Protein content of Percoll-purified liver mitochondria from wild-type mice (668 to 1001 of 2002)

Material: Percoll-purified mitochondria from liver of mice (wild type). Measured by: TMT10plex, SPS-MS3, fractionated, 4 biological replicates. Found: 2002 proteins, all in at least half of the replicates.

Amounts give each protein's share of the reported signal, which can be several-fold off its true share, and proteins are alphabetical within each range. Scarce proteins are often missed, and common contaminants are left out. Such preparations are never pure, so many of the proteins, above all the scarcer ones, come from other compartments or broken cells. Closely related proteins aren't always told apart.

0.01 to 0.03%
Aars2 (Alanine--tRNA ligase, mitochondrial); Abat (4-aminobutyrate aminotransferase, mitochondrial); Abhd14b (Putative protein-lysine deacylase ABHD14B); Acad8 (Isobutyryl-CoA dehydrogenase, mitochondrial); Acadsb (Short/branched chain specific acyl-CoA dehydrogenase, mitochondrial); Acnat1/Acnat2 (Acyl-coenzyme A amino acid N-acyltransferase 1); Acot1 (Acyl-coenzyme A thioesterase 1); Acot12 (Acetyl-coenzyme A thioesterase); Acot13 (Acyl-coenzyme A thioesterase 13); Acp6 (Lysophosphatidic acid phosphatase type 6); Acsl5 (Long-chain-fatty-acid--CoA ligase 5); Afg3l1 (Mitochondrial inner membrane m-AAA protease component AFG3L1); Agxt (Alanine--glyoxylate aminotransferase); Ahnak (AHNAK nucleoprotein); Akap1 (A-kinase anchor protein 1, mitochondrial); Akr1a1 (Aldo-keto reductase family 1 member A1); Akr1b7 (Aldo-keto reductase family 1 member B7); Akr1c6 (Estradiol 17 beta-dehydrogenase 5); Anp32a/Anp32c (Acidic leucine-rich nuclear phosphoprotein 32 family member A); Anxa6 (Annexin A6); Apoa5 (Apolipoprotein A-V); Apoc3 (Apolipoprotein C-III); Armc1 (Armadillo repeat-containing protein 1); Arpc2 (Actin-related protein 2/3 complex subunit 2); Arsb (Arylsulfatase B); Atp1a1 (Sodium/potassium-transporting ATPase subunit alpha-1); Atp2a2 (Sarcoplasmic/endoplasmic reticulum calcium ATPase 2); Atp5mf (ATP synthase F(0) complex subunit f, mitochondrial); Atp5mj (ATP synthase F(0) complex subunit j, mitochondrial); Atp6v1b2 (V-type proton ATPase subunit B, brain isoform).
Atp6v1g1 (V-type proton ATPase subunit G 1); Baiap2 (BAR/IMD domain-containing adapter protein 2); Bckdk (Branched-chain alpha-ketoacid dehydrogenase kinase); Bcl2l13 (Bcl-2-like protein 13); Bola3 (BolA-like protein 3); Borcs6 (BLOC-1-related complex subunit 6); Bsg (Basigin); C2cd2l (Phospholipid transfer protein C2CD2L); Cavin2 (Caveolae-associated protein 2); Ccdc51 (Mitochondrial potassium channel); Ccdc90b (Coiled-coil domain-containing protein 90B, mitochondrial); Ccs (Copper chaperone for superoxide dismutase); Cct2 (T-complex protein 1 subunit beta); Cdc42bpb (Serine/threonine-protein kinase MRCK beta); Cdh2 (Cadherin-2); Cdk11b (Cyclin-dependent kinase 11B); Cep170 (Centrosomal protein of 170 kDa); Ces1c (Carboxylesterase 1C); Ces3a/Ces3b (Carboxylesterase 3A); Cfb (Complement factor B); Cfi (Complement factor I); Cfl1 (Cofilin-1); Ckap4 (Cytoskeleton-associated protein 4); Clta (Clathrin light chain A); Clu (Clusterin); Coa3 (Cytochrome c oxidase assembly factor 3 homolog, mitochondrial); Coa6 (Cytochrome c oxidase assembly factor 6 homolog); Coa7 (Cytochrome c oxidase assembly factor 7); Col18a1 (Collagen alpha-1(XVIII) chain); Col1a1 (Collagen alpha-1(I) chain).
Col1a2 (Collagen alpha-2(I) chain); Coq3 (Ubiquinone biosynthesis O-methyltransferase, mitochondrial); Coq4 (Ubiquinone biosynthesis protein COQ4 homolog, mitochondrial); Coq5 (2-methoxy-6-polyprenyl-1,4-benzoquinol methylase, mitochondrial); Coq6 (Ubiquinone biosynthesis monooxygenase COQ6, mitochondrial); Coq7 (NADPH-dependent 3-demethoxyubiquinone 3-hydroxylase, mitochondrial); Creld2 (Protein disulfide isomerase Creld2); Crocc (Rootletin); Ctnnb1 (Catenin beta-1); Ctsa (Lysosomal protective protein); Ctsd (Cathepsin D); Cux1 (Protein CASP); Cyp27a1 (Sterol 26-hydroxylase, mitochondrial); Cyp2c37/Cyp2c54 (Cytochrome P450 2C37); Cyp2c70 (Cytochrome P450 2C70); Cyp2d10 (Cytochrome P450 2D10); Cyp2d26 (Cytochrome P450 2D26); Cyp2e1 (Cytochrome P450 2E1); Dbi (Acyl-CoA-binding protein); Dcakd (Dephospho-CoA kinase domain-containing protein); Ddost (Dolichyl-diphosphooligosaccharide--protein glycosyltransferase 48 kDa subunit); Ddx3x/D1Pas1/Ddx3y (ATP-dependent RNA helicase DDX3X); Ddx5 (Probable ATP-dependent RNA helicase DDX5); Des (Desmin); Dglucy (D-glutamate cyclase, mitochondrial); Dhrs1 (Dehydrogenase/reductase SDR family member 1); Dhtkd1 (2-oxoadipate dehydrogenase complex component E1); Diablo (Diablo IAP-binding mitochondrial protein); Dnajb12 (DnaJ homolog subfamily B member 12); Dnajc28 (DnaJ homolog subfamily C member 28).
Dnlz (DNL-type zinc finger protein); Dpp7 (Dipeptidyl peptidase 2); Dpysl2 (Dihydropyrimidinase-related protein 2); Dsg2 (Desmoglein-2); Dut (Deoxyuridine 5'-triphosphate nucleotidohydrolase); Ecsit (Evolutionarily conserved signaling intermediate in Toll pathway, mitochondrial); Eef1b (Elongation factor 1-beta); Eef1g (Elongation factor 1-gamma); Eif2s2 (Eukaryotic translation initiation factor 2 subunit 2); Eif3a (Eukaryotic translation initiation factor 3 subunit A); Eif3i (Eukaryotic translation initiation factor 3 subunit I); Eif4g1 (Eukaryotic translation initiation factor 4 gamma 1); Elovl2 (Very long chain fatty acid elongase 2); Endog (Endonuclease G, mitochondrial); Epdr1 (Mammalian ependymin-related protein 1); Ephx1 (Epoxide hydrolase 1); Eppk1 (Epiplakin); Erlin2 (Erlin-2); Erp44 (Endoplasmic reticulum resident protein 44); Etfrf1 (Electron transfer flavoprotein regulatory factor 1); Fah (Fumarylacetoacetase); FAM120A (Constitutive coactivator of PPAR-gamma-like protein 1); Fkbp1a (Peptidyl-prolyl cis-trans isomerase FKBP1A); Fkbp3 (Peptidyl-prolyl cis-trans isomerase FKBP3); Fkbp8 (Peptidyl-prolyl cis-trans isomerase FKBP8); Flot2 (Flotillin-2); Fmo1 (Flavin-containing monooxygenase 1); Fmo3 (Flavin-containing monooxygenase 3); Fn1 (Fibronectin); Ftl1 (Ferritin light chain 1).
Fubp3 (Far upstream element (FUSE) binding protein 3); Fus (RNA-binding protein FUS); G3bp1 (Ras GTPase-activating protein-binding protein 1); Gaa (Lysosomal alpha-glucosidase); Galns (N-acetylgalactosamine-6-sulfatase); Gars1 (Glycine--tRNA ligase); Gatc (Glutamyl-tRNA(Gln) amidotransferase subunit C, mitochondrial); Gc (Vitamin D-binding protein); Gfer (FAD-linked sulfhydryl oxidase ALR); Gfm2 (Ribosome-releasing factor 2, mitochondrial); Gls2 (Glutaminase liver isoform, mitochondrial); Glyat (Glycine N-acyltransferase); Gm20441 (glutathione transferase); Golga1 (Golgin subfamily A member 1); Gpld1 (Phosphatidylinositol-glycan-specific phospholipase D); Grpel2 (GrpE protein homolog 2, mitochondrial); Gsr (Glutathione reductase, mitochondrial); Gsta3/Gsta1/Gsta2 (Glutathione S-transferase A3); Gtpbp10 (GTP-binding protein 10); Gulo (L-gulonolactone oxidase); H1-5 (Histone H1.5); H2-D1/H2-L (H-2 class I histocompatibility antigen, D-B alpha chain); Hao2 (2-Hydroxyacid oxidase 2); Hars2 (Histidine--tRNA ligase, mitochondrial); Hax1 (HCLS1-associated protein X-1); Hdhd3 (Haloacid dehalogenase-like hydrolase domain-containing protein 3); Hdhd5 (Haloacid dehalogenase-like hydrolase domain-containing 5); Hexb (Beta-hexosaminidase subunit beta); Hip1 (Huntingtin-interacting protein 1); Hnrnpf (Heterogeneous nuclear ribonucleoprotein F).
Hsd11b1 (11-beta-hydroxysteroid dehydrogenase 1); Hsp90ab1 (Heat shock protein HSP 90-beta); Iba57 (Iron-sulfur cluster assembly factor IBA57, mitochondrial); Igf2bp3 (Insulin-like growth factor 2 mRNA-binding protein 3); Igfbp2 (Insulin-like growth factor-binding protein 2); Inhca (Inhibitor of carbonic anhydrase); Isca1 (Iron-sulfur cluster assembly 1 homolog, mitochondrial); Isoc2a (Isochorismatase domain-containing protein 2A); Itih4 (Inter alpha-trypsin inhibitor, heavy chain 4); Iyd (Iodotyrosine deiodinase 1); Kiaa1671 (Uncharacterized protein KIAA1671); Kifc3 (Kinesin-like protein KIFC3); Larp4 (La-related protein 4); Lgals3 (Galectin-3); Lin7c (Protein lin-7 homolog C); Lmna (Prelamin-A/C); Lmo7 (LIM domain only 7); Lpp (Lipoma-preferred partner homolog); Lrrc59 (Leucine-rich repeat-containing protein 59); Lsg1 (Large subunit GTPase 1 homolog); Lsr (Lipolysis-stimulated lipoprotein receptor); Macf1 (Microtubule-actin cross-linking factor 1, isoforms 1/2/3/4); Macrod1 (ADP-ribose glycohydrolase MACROD1); Maoa (Amine oxidase [flavin-containing] A); Map2k2 (Dual specificity mitogen-activated protein kinase kinase 2); Map4 (Microtubule-associated protein 4); Map7d1 (MAP7 domain-containing protein 1); Mbl1 (Mannose-binding protein A); Mesd (LRP chaperone MESD); Mettl15 (12S rRNA N(4)-cytidine methyltransferase METTL15).
Mfn2 (Mitofusin-2); Micall2 (MICAL-like protein 2); Micos13 (MICOS complex subunit MIC13); Micu1 (Calcium uptake protein 1, mitochondrial); Micu2 (Calcium uptake protein 2, mitochondrial); Mink1 (Misshapen-like kinase 1); Mix23 (Protein MIX23); Mlec (Malectin); Mmgt1 (ER membrane protein complex subunit 5); Mocs1 (Molybdenum cofactor biosynthesis protein 1); Mpc1 (Mitochondrial pyruvate carrier 1); Mpo (Myeloperoxidase); Mrpl13 (Large ribosomal subunit protein uL13m); Mrpl19 (Large ribosomal subunit protein bL19m); Mrpl32 (Large ribosomal subunit protein bL32m); Mrpl47 (Large ribosomal subunit protein uL29m); Mrps16 (Small ribosomal subunit protein bS16m); Mrps18b (Small ribosomal subunit protein mS40); Mrps2 (Small ribosomal subunit protein uS2m); Mrps27 (Small ribosomal subunit protein mS27); Mrps30 (Large ribosomal subunit protein mL65); Mrps34 (Small ribosomal subunit protein mS34); Mrps35 (Small ribosomal subunit protein mS35); Mtarc2 (Mitochondrial amidoxime reducing component 2); Mtatp8 (ATP synthase F(0) complex subunit 8); Mtch1 (Mitochondrial carrier homolog 1); Mtco2 (Cytochrome c oxidase subunit 2); Mterf4 (Transcription termination factor 4, mitochondrial); Mthfd1l (Monofunctional C1-tetrahydrofolate synthase, mitochondrial); Mtif2 (Translation initiation factor IF-2, mitochondrial).
Mtrf1l (Peptide chain release factor 1-like, mitochondrial); Mtrfr (Mitochondrial translation release factor in rescue); Mtss1 (Protein MTSS 1); Ncl (Nucleolin); Ncln (BOS complex subunit NCLN); Ndufa12 (NADH dehydrogenase [ubiquinone] 1 alpha subcomplex subunit 12); Ndufa5 (NADH dehydrogenase [ubiquinone] 1 alpha subcomplex subunit 5); Ndufaf4 (NADH dehydrogenase [ubiquinone] 1 alpha subcomplex assembly factor 4); Ndufb11 (NADH dehydrogenase [ubiquinone] 1 beta subcomplex subunit 11, mitochondrial); Ndufb8 (NADH dehydrogenase [ubiquinone] 1 beta subcomplex subunit 8, mitochondrial); Ndufc2 (NADH dehydrogenase [ubiquinone] 1 subunit C2); Ndufs2 (NADH dehydrogenase [ubiquinone] iron-sulfur protein 2, mitochondrial); Ndufs8 (NADH dehydrogenase [ubiquinone] iron-sulfur protein 8, mitochondrial); Nenf (Neudesin); Nfs1 (Cysteine desulfurase); Nipsnap1 (Protein NipSnap homolog 1); Nudt8 (Mitochondrial coenzyme A diphosphatase NUDT8); Nudt9 (ADP-ribose pyrophosphatase, mitochondrial); Opa3 (Optic atrophy 3 protein homolog); Os9 (Protein OS-9); P10404 (MLV-related proviral Env polyprotein); Pacsin3 (Protein kinase C and casein kinase II substrate protein 3); Pak2 (Serine/threonine-protein kinase PAK 2); Pdss1 (All trans-polyprenyl-diphosphate synthase PDSS1); Pex1 (Peroxisomal ATPase PEX1); Pfn1 (Profilin-1); Picalm (Phosphatidylinositol-binding clathrin assembly protein); Pisd (Phosphatidylserine decarboxylase proenzyme, mitochondrial); Pkm (Pyruvate kinase PKM); Plekho2 (Pleckstrin homology domain-containing family O member 2).
Plin2 (Perilipin-2); Plin3 (Perilipin-3); Pm20d1 (N-fatty-acyl-amino acid synthase/hydrolase PM20D1); Pmpca (Mitochondrial-processing peptidase subunit alpha); Pmpcb (Mitochondrial-processing peptidase subunit beta); Poldip2 (Polymerase delta-interacting protein 2); Pon3 (Serum paraoxonase/lactonase 3); Por (NADPH--cytochrome P450 reductase); Ppt1 (Palmitoyl-protein thioesterase 1); Prdx3 (Thioredoxin-dependent peroxide reductase, mitochondrial); Prrc2a (Protein PRRC2A); Prxl2a (Peroxiredoxin-like 2A); Psma1 (Proteasome subunit alpha type-1); Psma4 (Proteasome subunit alpha type-4); Psmc3 (26S proteasome regulatory subunit 6A); Psmf1 (Proteasome inhibitor PI31 subunit); Ptges2 (Prostaglandin E synthase 2); Ptpn6 (Tyrosine-protein phosphatase non-receptor type 6); Purb (Transcriptional regulator protein Pur-beta); Pzp (Pregnancy zone protein); Qdpr (Dihydropteridine reductase); Raph1 (Ras association (RalGDS/AF-6) and pleckstrin homology domains 1); Rbfa (Putative ribosome-binding factor A, mitochondrial); Rdh13 (Retinol dehydrogenase 13); Rhot1 (Mitochondrial Rho GTPase 1); Rida (2-iminobutanoate/2-iminopropanoate deaminase); Rmdn1 (Regulator of microtubule dynamics protein 1); Rmdn3 (Regulator of microtubule dynamics protein 3); Rnase4 (Ribonuclease 4); Rplp0 (Large ribosomal subunit protein uL10).
Rplp1 (Large ribosomal subunit protein P1); Rps11 (Small ribosomal subunit protein uS17); Rps12 (Small ribosomal subunit protein eS12); Rps13 (Small ribosomal subunit protein uS15); Rps23 (Small ribosomal subunit protein uS12); Rps3 (Small ribosomal subunit protein uS3); Rps4x (Small ribosomal subunit protein eS4); Sars1 (Serine--tRNA ligase, cytoplasmic); Sco1 (Protein SCO1 homolog, mitochondrial); Scpep1 (Retinoid-inducible serine carboxypeptidase); Sdf4 (45 kDa calcium-binding protein); Sdhaf1 (Succinate dehydrogenase assembly factor 1, mitochondrial); Sec16a (Protein transport protein Sec16A); Sec62 (Translocation protein SEC62); Selenoo (Protein adenylyltransferase SelO, mitochondrial); Septin7 (Septin-7); Serbp1 (SERPINE1 mRNA-binding protein 1); Serpina3k (Serine protease inhibitor A3K); Sfpq (Splicing factor, proline- and glutamine-rich); Slc25a11 (Mitochondrial 2-oxoglutarate/malate carrier protein); Slc25a15 (Mitochondrial ornithine transporter 1); Slc25a20 (Mitochondrial carnitine/acylcarnitine carrier protein); Slc25a22 (Mitochondrial glutamate carrier 1); Slc25a3 (Solute carrier family 25 member 3); Slc25a46 (Mitochondrial outer membrane protein SLC25A46); Slc35a3 (Solute carrier family 35 (UDP-N-acetylglucosamine (UDP-GlcNAc) transporter), member 3); Smim20 (Small integral membrane protein 20); Snrpd3 (Small nuclear ribonucleoprotein Sm D3); Snx5 (Sorting nexin-5); Sod2 (Superoxide dismutase [Mn], mitochondrial).
Sorbs2 (Sorbin and SH3 domain-containing protein 2); Stau1 (Double-stranded RNA-binding protein Staufen homolog 1); Stip1 (Stress-induced-phosphoprotein 1); Stx5 (Syntaxin-5); Sugct (Succinyl-CoA:glutarate CoA-transferase); Supv3l1 (ATP-dependent RNA helicase SUPV3L1, mitochondrial); Tbl2 (Transducin beta-like protein 2); Tdrkh (Tudor and KH domain-containing protein); Tefm (Transcription elongation factor, mitochondrial); Thbs1 (Thrombospondin-1); Timm10b (Mitochondrial import inner membrane translocase subunit Tim10 B); Tjp1 (Tight junction protein 1); Tjp2 (Tight junction protein 2); Tmpo (Lamina-associated polypeptide 2, isoforms beta/delta/epsilon/gamma); Tom1 (Target of Myb1 membrane trafficking protein); Tpi1 (Triosephosphate isomerase); Tpm4 (Tropomyosin alpha-4 chain); Trafd1 (TRAF-type zinc finger domain-containing protein 1); Tsfm (Elongation factor Ts, mitochondrial); Tstd3 (Thiosulfate sulfurtransferase/rhodanese-like domain-containing protein 3); Txndc5 (Thioredoxin domain-containing protein 5); Txnrd2 (Thioredoxin reductase 2, mitochondrial); Tysnd1 (Peroxisomal leader peptide-processing protease); Ugp2 (UTP--glucose-1-phosphate uridylyltransferase); Vapa (Vesicle-associated membrane protein-associated protein A); Vasp (Vasodilator-stimulated phosphoprotein); Vma22 (Vacuolar ATPase assembly protein VMA22); Vti1b (Vesicle transport through interaction with t-SNAREs homolog 1B); Wars2 (Tryptophan--tRNA ligase, mitochondrial); Yars2 (Tyrosine--tRNA ligase, mitochondrial).
Yme1l1 (ATP-dependent zinc metalloprotease YME1L1); Ywhab (14-3-3 protein beta/alpha); Ywhaz (14-3-3 protein zeta/delta); Zc3h15 (Zinc finger CCCH domain-containing protein 15).